Title: ND-B14.5A Complex I-B14.5a in Drosophila melanogaster

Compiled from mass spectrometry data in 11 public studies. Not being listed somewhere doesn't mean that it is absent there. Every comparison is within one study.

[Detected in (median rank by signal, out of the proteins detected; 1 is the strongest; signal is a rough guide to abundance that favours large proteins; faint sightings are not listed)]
• flight muscle; #210 of 2200 (1 study)
• prepupa; #640 of 6900 (1 study)
• larva; #630 of 5100 (2 studies, 610 to 640)
• whole body; #750 of 4300 (2 studies, 180 to 1300)
• testis; #1000 of 5700 (1 study)
• head; #1000 of 5300 (3 studies, 1000 to 2800)
• midgut; #990 of 2400 (1 study)

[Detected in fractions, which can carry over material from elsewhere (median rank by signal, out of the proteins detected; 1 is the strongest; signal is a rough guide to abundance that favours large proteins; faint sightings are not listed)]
• brain, mitochondria; #400 of 2000 (1 study)

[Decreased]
• POLγ exonuclease-deficient mtDNA mutator vs tamas wild-type control, in fat body of third instar Drosophila melanogaster larvae: 2.3x (n=4)
• salm knockdown vs wild type, in indirect flight muscles of adult Drosophila melanogaster: 2.7x (n=2)
• POLγ exonuclease-deficient mtDNA mutator vs tamas wild-type control, in whole third instar Drosophila melanogaster larvae: 3.1x (n=4)
• 0 h RPF vs -4 h RPF, in midguts of w1118 Drosophila melanogaster animals: 1.6x (n=4)

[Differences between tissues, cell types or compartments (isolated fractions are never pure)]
• jump muscle vs flight muscle, in Drosophila melanogaster: 10x lower (n=2)